BT_1534, DUF2807 domain-containing protein, Bacteroides thetaiotaomicron [Q8A7J0]

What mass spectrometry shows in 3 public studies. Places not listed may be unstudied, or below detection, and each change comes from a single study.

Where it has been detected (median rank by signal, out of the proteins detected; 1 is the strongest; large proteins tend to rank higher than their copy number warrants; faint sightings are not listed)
cultured cells	#500 of 2100 (2 studies, 420 to 580)
cultured cells (Bacteroides thetaiotaomicron with Agathobacter rectalis)	#570 of 2000 (1 study)

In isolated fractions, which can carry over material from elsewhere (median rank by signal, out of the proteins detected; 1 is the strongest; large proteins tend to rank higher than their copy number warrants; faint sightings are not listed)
cultured cells, outer membrane vesicles	#170 of 760 (1 study)

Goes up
glucose-6-phosphate dehydrogenase (BT1221) deletion vs wild type [outer membrane vesicles from cultures of Bacteroides thetaiotaomicron VPI-5482]: 1.9× (n=5)
BT1221 (G6PDH) deletion vs wild type [whole cells of Bacteroides thetaiotaomicron VPI-5482]: 1.5× (n=6)
rokA (glucokinase) deletion vs wild type [whole cells of Bacteroides thetaiotaomicron VPI-5482]: 2.1× (n=5)